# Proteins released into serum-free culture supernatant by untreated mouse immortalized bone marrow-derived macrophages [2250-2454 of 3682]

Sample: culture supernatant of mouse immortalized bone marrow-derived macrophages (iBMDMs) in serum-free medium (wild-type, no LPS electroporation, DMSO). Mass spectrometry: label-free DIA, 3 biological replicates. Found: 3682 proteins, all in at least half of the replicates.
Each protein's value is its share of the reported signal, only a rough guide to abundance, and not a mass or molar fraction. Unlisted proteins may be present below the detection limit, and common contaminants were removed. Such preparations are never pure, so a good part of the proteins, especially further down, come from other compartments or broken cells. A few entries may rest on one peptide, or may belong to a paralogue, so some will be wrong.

Mrps6 (Small ribosomal subunit protein bS6m): 32 ppm, detected in 2 of 3, known location: mitochondrion; Polr1g (DNA-directed RNA polymerase I subunit RPA34): 32 ppm, known location: nucleus and nucleolus; Akt1s1 (Proline-rich AKT1 substrate 1): 32 ppm, known location: cytoplasm and cytosol; Strn4 (Striatin-4): 32 ppm, known location: cytoplasm and membrane; Cbr3 (Carbonyl reductase [NADPH] 3): 32 ppm, detected in 2 of 3, known location: cytoplasm; Wdr6 (tRNA (34-2'-O)-methyltransferase regulator WDR6): 32 ppm, known location: cytoplasm; Atp5mc2/Atp5mc3/Atp5mc1 (ATP synthase F(0) complex subunit C2, mitochondrial): 32 ppm, known location: mitochondrion; Ndufa2 (NADH dehydrogenase [ubiquinone] 1 alpha subcomplex subunit 2): 32 ppm, detected in 2 of 3, known location: mitochondrion; Arhgef2 (Rho guanine nucleotide exchange factor 2): 32 ppm, known location: cytoplasm and cytoskeleton; Gtf2a1 (Transcription initiation factor IIA subunit 1): 32 ppm, known location: nucleus; Gopc (Golgi-associated PDZ and coiled-coil motif-containing protein): 32 ppm, known location: cytoplasm and Golgi; Fip1l1 (Pre-mRNA 3'-end-processing factor FIP1): 32 ppm, known location: nucleus; Psmg3 (Proteasome assembly chaperone 3): 32 ppm; Arl2 (ADP-ribosylation factor-like protein 2): 32 ppm, known location: mitochondrion and cytoplasm; Cdk7 (Cyclin-dependent kinase 7): 32 ppm, known location: nucleus and cytoplasm; Mrpl24 (Large ribosomal subunit protein uL24m): 32 ppm, known location: mitochondrion; Ppme1 (Protein phosphatase methylesterase 1): 32 ppm; Q9CWU4 (UPF0690 protein C1orf52 homolog): 32 ppm; Slc25a12 (Electrogenic aspartate/glutamate antiporter SLC25A12, mitochondrial): 32 ppm, known location: mitochondrion; Dnajb6 (DnaJ homolog subfamily B member 6): 32 ppm, known location: cytoplasm and perinuclear region; Wdr48 (WD repeat-containing protein 48): 32 ppm, known location: nucleus and cytoplasm; Ints12 (Integrator complex subunit 12): 32 ppm, detected in 2 of 3, known location: nucleus; Birc6 (Dual E2 ubiquitin-conjugating enzyme/E3 ubiquitin-protein ligase BIRC6): 32 ppm, known location: Golgi and endosome; Prpf40a (Pre-mRNA-processing factor 40 homolog A): 32 ppm, known location: nucleus; Gtf3c4 (General transcription factor 3C polypeptide 4): 32 ppm, detected in 2 of 3, known location: nucleus.
Znf622 (Cytoplasmic 60S subunit biogenesis factor ZNF622): 32 ppm, known location: cytoplasm and nucleus; Zc3h11a (Zinc finger CCCH domain-containing protein 11A): 32 ppm, known location: nucleus; Shoc2 (Leucine-rich repeat protein SHOC-2): 32 ppm, known location: cytoplasm and nucleus; Pter (N-acetyltaurine hydrolase): 32 ppm, known location: cytoplasm and cytosol; Wdr73 (Integrator complex assembly factor WDR73): 32 ppm, known location: cytoplasm and cytoskeleton; Ccdc12 (Coiled-coil domain-containing protein 12): 32 ppm; Mrpl23 (Large ribosomal subunit protein uL23m): 32 ppm, known location: mitochondrion; Srpra (Signal recognition particle receptor subunit alpha): 31 ppm, detected in 2 of 3, known location: endoplasmic reticulum; Pdcd10 (Programmed cell death protein 10): 31 ppm, known location: cytoplasm and Golgi; Rfx1 (MHC class II regulatory factor RFX1): 31 ppm, detected in 2 of 3, known location: nucleus; Gtpbp4 (GTP-binding protein 4): 31 ppm, known location: nucleus and nucleolus; Ccdc124 (Coiled-coil domain-containing protein 124): 31 ppm, known location: cytoplasm and cytoskeleton; Osbpl8 (Oxysterol-binding protein-related protein 8): 31 ppm, known location: endoplasmic reticulum and nucleus; Ptgr1 (Prostaglandin reductase 1): 31 ppm, known location: cytoplasm; Nudcd3 (NudC domain-containing protein 3): 31 ppm; Sart1 (U4/U6.U5 tri-snRNP-associated protein 1): 31 ppm, known location: nucleus; Apaf1 (Apoptotic protease-activating factor 1): 31 ppm, known location: cytoplasm; Tbcel (Tubulin-specific chaperone cofactor E-like protein): 31 ppm, known location: cytoplasm and cytoskeleton; Rcsd1 (CapZ-interacting protein): 31 ppm; Uprt (Uracil phosphoribosyltransferase homolog): 31 ppm, known location: cytoplasm and nucleus; Cdkn2c (Cyclin-dependent kinase 4 inhibitor C): 31 ppm; Cisd2 (CDGSH iron-sulfur domain-containing protein 2): 31 ppm, known location: endoplasmic reticulum and mitochondrion; Bag1 (BAG family molecular chaperone regulator 1): 31 ppm, known location: nucleus and cytoplasm; Rex1bd (Required for excision 1-B domain-containing protein): 31 ppm; Chtop (Chromatin target of PRMT1 protein): 31 ppm, known location: nucleus and nucleolus.
Cit (Citron Rho-interacting kinase): 31 ppm, known location: cytoplasm; Casp1 (Caspase-1): 31 ppm, known location: cytoplasm and cell membrane; Esf1 (ESF1 homolog): 31 ppm, known location: nucleus and nucleolus; Pecr (Peroxisomal trans-2-enoyl-CoA reductase): 31 ppm, detected in 2 of 3, known location: peroxisome; Nup188 (Nucleoporin NUP188): 31 ppm, known location: nucleus and nuclear pore complex; Aasdhppt (L-aminoadipate-semialdehyde dehydrogenase-phosphopantetheinyl transferase): 31 ppm, known location: cytoplasm and cytosol; Rps6ka3 (Ribosomal protein S6 kinase alpha-3): 31 ppm, known location: nucleus and cytoplasm; Dpp8 (Dipeptidyl peptidase 8): 31 ppm, detected in 2 of 3, known location: cytoplasm; Ikzf1 (DNA-binding protein Ikaros): 31 ppm, known location: nucleus and cytoplasm; Fam76b (Protein FAM76B): 30 ppm, known location: nucleus; Mpi (Mannose-6-phosphate isomerase): 30 ppm, known location: cytoplasm; Gtf2h4 (General transcription factor IIH subunit 4): 30 ppm, known location: nucleus; Arih1 (E3 ubiquitin-protein ligase ARIH1): 30 ppm, known location: cytoplasm and nucleus; Eipr1 (EARP and GARP complex-interacting protein 1): 30 ppm, known location: Golgi; Irf3 (Interferon regulatory factor 3): 30 ppm, known location: cytoplasm and nucleus; Tns3 (Tensin-3): 30 ppm, known location: cell junction and focal adhesion; Rnaseh2a (Ribonuclease H2 subunit A): 30 ppm, known location: nucleus; Ap2a2 (AP-2 complex subunit alpha-2): 30 ppm, known location: cell membrane and membrane; Znf593 (Zinc finger protein 593): 30 ppm, known location: nucleus and nucleolus; Hnrnpll (Heterogeneous nuclear ribonucleoprotein L-like): 30 ppm; Dag1 (Dystroglycan 1): 30 ppm, known location: secreted and extracellular space; Ythdf3 (YTH domain-containing family protein 3): 30 ppm, known location: cytoplasm and cytosol; Clpb (Mitochondrial disaggregase): 30 ppm, known location: mitochondrion; Myadm (Myeloid-associated differentiation marker): 30 ppm, known location: membrane; Hibch (3-hydroxyisobutyryl-CoA hydrolase, mitochondrial): 30 ppm, known location: mitochondrion.
Sec23a (Protein transport protein Sec23A): 30 ppm, known location: cytoplasmic vesicle and copii-coated vesicle membrane; Brk1 (Protein BRICK1): 30 ppm, known location: cytoplasm and cytoskeleton; Rpn2 (Dolichyl-diphosphooligosaccharide--protein glycosyltransferase subunit 2): 30 ppm, known location: endoplasmic reticulum; Wdr36 (WD repeat domain 36): 30 ppm; Kdm1a (Lysine-specific histone demethylase 1A): 30 ppm, known location: nucleus and chromosome; Fxr2 (FMR1 autosomal homolog 2): 30 ppm; Ppp1r18 (Phostensin): 30 ppm, known location: cytoplasm and cytoskeleton; Usp48 (Ubiquitin carboxyl-terminal hydrolase 48): 30 ppm, known location: cytoplasm and nucleus; Nfyc (Nuclear transcription factor Y subunit gamma): 30 ppm, known location: nucleus; Pfdn5 (Prefoldin subunit 5): 30 ppm, known location: nucleus; Itga5 (Integrin alpha-5): 30 ppm, known location: cell membrane and cell junction; Psme3ip1 (PSME3-interacting protein): 30 ppm, known location: nucleus; Stom (Stomatin): 30 ppm, known location: cell membrane and cytoplasm; Naa38 (N-alpha-acetyltransferase 38, NatC auxiliary subunit): 30 ppm, detected in 2 of 3, known location: cytoplasm and nucleus; Ndrg1 (Protein NDRG1): 30 ppm, known location: cytoplasm and cytosol; Dcun1d5 (DCN1-like protein 5): 30 ppm, known location: nucleus and cytoplasm; Armc6 (Armadillo repeat-containing protein 6): 30 ppm; Lamc1 (Laminin, gamma 1): 29 ppm; Gspt2 (Eukaryotic peptide chain release factor GTP-binding subunit ERF3B): 29 ppm, known location: cytoplasm; Eif2b2 (Translation initiation factor eIF2B subunit beta): 29 ppm, known location: cytoplasm and cytosol; Ccar1 (Cell division cycle and apoptosis regulator protein 1): 29 ppm, known location: cytoplasm and perinuclear region; Wnk1 (Serine/threonine-protein kinase WNK1): 29 ppm, known location: cytoplasm and nucleus; H2-Ab1/H2-Eb1 (H-2 class II histocompatibility antigen, A-Q beta chain): 29 ppm, known location: membrane; Rbm17 (Splicing factor 45): 29 ppm, known location: nucleus; Tab1 (TGF-beta-activated kinase 1 and MAP3K7-binding protein 1): 29 ppm, known location: cytoplasm and cytosol.
Atp6v0d1 (V-type proton ATPase subunit d 1): 29 ppm, known location: membrane and lysosome; Nol9 (Polynucleotide 5'-hydroxyl-kinase NOL9): 29 ppm, known location: nucleus and nucleolus; Champ1 (Chromosome alignment-maintaining phosphoprotein 1): 29 ppm, known location: nucleus and chromosome; Naxd (ATP-dependent (S)-NAD(P)H-hydrate dehydratase): 29 ppm, known location: mitochondrion; Acot13 (Acyl-coenzyme A thioesterase 13): 29 ppm, known location: cytoplasm and cytosol; Fcgr4 (Low affinity immunoglobulin gamma Fc region receptor III-A): 29 ppm, detected in 2 of 3, known location: cell membrane; Ckap5 (Cytoskeleton-associated protein 5): 29 ppm, known location: cytoplasm and cytoskeleton; Mrpl49 (Large ribosomal subunit protein mL49): 29 ppm, known location: mitochondrion; Efl1 (Elongation factor-like GTPase 1): 29 ppm; Tuba1a (Tubulin alpha-1A chain): 29 ppm, known location: cytoplasm and cytoskeleton; Psmb10 (Proteasome subunit beta type-10): 29 ppm, known location: cytoplasm and nucleus; Rangrf (Ran guanine nucleotide release factor): 29 ppm, known location: nucleus and cytoplasm; Hpcal1 (Hippocalcin-like protein 1): 29 ppm, known location: membrane; Acin1 (Apoptotic chromatin condensation inducer in the nucleus): 29 ppm, known location: nucleus and nucleoplasm; Txnrd2 (Thioredoxin reductase 2, mitochondrial): 29 ppm, known location: mitochondrion; Thtpa (Thiamine-triphosphatase): 29 ppm, known location: cytoplasm; Thoc1 (THO complex subunit 1): 29 ppm, known location: nucleus and nucleoplasm; Pik3ap1 (Phosphoinositide 3-kinase adapter protein 1): 28 ppm, known location: cytoplasm and cell membrane; Dctn4 (Dynactin subunit 4): 28 ppm, known location: cytoplasm and cytoskeleton; Yrdc (Threonylcarbamoyl-AMP synthase): 28 ppm, known location: cytoplasm and mitochondrion; Llph (Protein LLP homolog): 28 ppm, known location: nucleus and nucleolus; Pts (6-pyruvoyl tetrahydrobiopterin synthase): 28 ppm; Akt1 (RAC-alpha serine/threonine-protein kinase): 28 ppm, known location: cytoplasm and nucleus; Fgd3 (FYVE, RhoGEF and PH domain-containing protein 3): 28 ppm, known location: cytoplasm and cytoskeleton; Ube2g2 (Ubiquitin-conjugating enzyme E2 G2): 28 ppm, known location: endoplasmic reticulum and lipid droplet.
Gpatch11 (G patch domain-containing protein 11): 28 ppm, detected in 2 of 3, known location: chromosome and centromere; Casp7 (Caspase-7): 28 ppm, known location: cytoplasm and cytosol; Gpn1 (GPN-loop GTPase 1): 28 ppm, known location: cytoplasm and nucleus; Napg (Gamma-soluble NSF attachment protein): 28 ppm, known location: membrane and Golgi; Txndc12 (Thioredoxin domain-containing protein 12): 28 ppm, known location: endoplasmic reticulum; Nhlrc2 (NHL repeat-containing protein 2): 28 ppm, known location: cytoplasm and cytosol; Pdxp (Chronophin): 28 ppm, known location: cytoplasm and cytosol; Fnta (Protein farnesyltransferase/geranylgeranyltransferase type-1 subunit alpha): 28 ppm; Tut1 (Speckle targeted PIP5K1A-regulated poly(A) polymerase): 28 ppm, known location: nucleus and nucleolus; Gigyf2 (GRB10-interacting GYF protein 2): 28 ppm; Ttc33 (Tetratricopeptide repeat protein 33): 28 ppm; Iah1 (Isoamyl acetate-hydrolyzing esterase 1 homolog): 28 ppm; IntS13 (Integrator complex subunit 13): 28 ppm, detected in 2 of 3, known location: nucleus and cytoplasm; Mrfap1 (MORF4 family-associated protein 1): 28 ppm, known location: nucleus and cytoplasm; Golga7 (Golgin subfamily A member 7): 28 ppm, detected in 2 of 3, known location: Golgi; Nt5c3a (Cytosolic 5'-nucleotidase 3A): 28 ppm, known location: cytoplasm; Akr1b10 (Aldo-keto reductase family 1, member B10 (aldose reductase)): 28 ppm; Tox4 (TOX high mobility group box family member 4): 28 ppm, known location: nucleus and chromosome; Hsd17b4 (Peroxisomal multifunctional enzyme type 2): 28 ppm, known location: peroxisome; Nup205 (Nucleoporin 205): 28 ppm; Dph7 (Diphthine methyltransferase): 28 ppm; Ralb (Ras-related protein Ral-B): 28 ppm, known location: cell membrane and midbody; Rnf40 (E3 ubiquitin-protein ligase BRE1B): 28 ppm, known location: nucleus; Arhgap27 (Rho GTPase-activating protein 27): 28 ppm, detected in 2 of 3, known location: cytoplasm and membrane; Nubp2 (Cytosolic Fe-S cluster assembly factor NUBP2): 28 ppm, known location: nucleus and cytoplasm.
Il6ra (Interleukin-6 receptor subunit alpha): 28 ppm, known location: cell membrane and secreted; Ubr5 (E3 ubiquitin-protein ligase UBR5): 28 ppm, known location: nucleus and cytoplasm; Cdc123 (Translation initiation factor eIF2 assembly protein): 28 ppm, known location: cytoplasm; Cc2d1b (Coiled-coil and C2 domain-containing protein 1B): 28 ppm, known location: nucleus; Atp5pb (ATP synthase peripheral stalk subunit b, mitochondrial): 28 ppm, known location: mitochondrion; Ipo11 (Importin-11): 28 ppm, known location: cytoplasm and nucleus; Pnpt1 (Polyribonucleotide nucleotidyltransferase 1, mitochondrial): 28 ppm, known location: cytoplasm and mitochondrion; Trir (Telomerase RNA component interacting RNase): 28 ppm; Rbm39 (RNA-binding protein 39): 28 ppm, known location: nucleus; Exosc10 (Exosome complex component 10): 28 ppm, known location: cytoplasm and nucleus; Ppp6r1 (Serine/threonine-protein phosphatase 6 regulatory subunit 1): 27 ppm, known location: cytoplasm; Ctbp1 (C-terminal-binding protein 1): 27 ppm, known location: cytoplasm and nucleus; Vps53 (Vacuolar protein sorting-associated protein 53 homolog): 27 ppm, known location: Golgi and endosome membrane; Tssc4 (U5 small nuclear ribonucleoprotein TSSC4): 27 ppm, known location: nucleus and cytoplasm; Tfam (Transcription factor A, mitochondrial): 27 ppm, known location: mitochondrion and nucleus; Mien1 (Migration and invasion enhancer 1): 27 ppm, known location: cytoplasm and cytosol; Ripk3 (Receptor-interacting serine/threonine-protein kinase 3): 27 ppm, known location: cytoplasm and cytosol; Atg3 (Ubiquitin-like-conjugating enzyme ATG3): 27 ppm, known location: cytoplasm; Mms19 (MMS19 nucleotide excision repair protein homolog): 27 ppm, known location: nucleus and cytoplasm; Myef2 (Myelin expression factor 2): 27 ppm, known location: nucleus; Arb2a (Cotranscriptional regulator ARB2A): 27 ppm, detected in 2 of 3, known location: nucleus and cytoplasm; Rragc (Ras-related GTP-binding protein C): 27 ppm, known location: cytoplasm and nucleus; Gdi1 (Rab GDP dissociation inhibitor alpha): 27 ppm, known location: cytoplasm and Golgi; Immt (MICOS complex subunit Mic60): 27 ppm, known location: mitochondrion; Ndufs4 (NADH dehydrogenase [ubiquinone] iron-sulfur protein 4, mitochondrial): 27 ppm, detected in 2 of 3, known location: mitochondrion.
Cyb5a (Cytochrome b5): 27 ppm, known location: endoplasmic reticulum and microsome membrane; Srsf4 (Serine/arginine-rich splicing factor 4): 27 ppm, known location: nucleus; Rab18 (Ras-related protein Rab-18): 27 ppm, known location: endoplasmic reticulum and Golgi; Ak4 (Adenylate kinase 4, mitochondrial): 27 ppm, known location: mitochondrion; Lrpap1 (Alpha-2-macroglobulin receptor-associated protein): 27 ppm, known location: rough endoplasmic reticulum lumen and endoplasmic reticulum; Tbcc (Tubulin-specific chaperone C): 27 ppm, known location: cytoplasm; Ntan1 (Protein N-terminal asparagine amidohydrolase): 27 ppm, known location: cytoplasm; Gnaq (Guanine nucleotide-binding protein G(q) subunit alpha): 27 ppm, known location: cell membrane and Golgi; Rsl24d1 (Probable ribosome biogenesis protein RLP24): 27 ppm, known location: nucleus and nucleolus; Urod (Uroporphyrinogen decarboxylase): 27 ppm, known location: cytoplasm and cytosol; Ilk (Scaffold protein ILK): 26 ppm, known location: cell junction and focal adhesion; Mkln1 (Muskelin): 26 ppm, known location: cytoplasm and cytosol; Ergic1 (Endoplasmic reticulum-Golgi intermediate compartment protein 1): 26 ppm, known location: endoplasmic reticulum and Golgi; Sh3gl1 (Endophilin-A2): 26 ppm, known location: cytoplasm and early endosome membrane; Ceacam19 (CEA cell adhesion molecule 19): 26 ppm; Tmed9 (Transmembrane emp24 domain-containing protein 9): 26 ppm, known location: endoplasmic reticulum and Golgi; Uqcrh (Cytochrome b-c1 complex subunit 6, mitochondrial): 26 ppm, known location: mitochondrion; Hsd17b12 (Very-long-chain 3-oxoacyl-CoA reductase): 26 ppm, known location: endoplasmic reticulum; Gatad2b (Transcriptional repressor p66-beta): 26 ppm, known location: nucleus and chromosome; Abcb1b (ATP-dependent translocase ABCB1): 26 ppm, known location: cell membrane and apical cell membrane; Gnpda2 (Glucosamine-6-phosphate deaminase 2): 26 ppm, known location: cytoplasm; Ovca2 (Esterase OVCA2): 26 ppm; Chek1 (Serine/threonine-protein kinase Chk1): 26 ppm, known location: nucleus and chromosome; Nfyb (Nuclear transcription factor Y subunit beta): 26 ppm, known location: nucleus; Anapc1 (Anaphase-promoting complex subunit 1): 26 ppm.
Dnajc3 (DnaJ homolog subfamily C member 3): 26 ppm, known location: endoplasmic reticulum; Oxnad1 (Oxidoreductase NAD-binding domain-containing protein 1): 26 ppm; Nckap1l (Nck-associated protein 1-like): 26 ppm, known location: membrane and cytoplasm; Anln (Anillin): 26 ppm, known location: nucleus and cytoplasm; Hells (Lymphocyte-specific helicase): 26 ppm, known location: nucleus.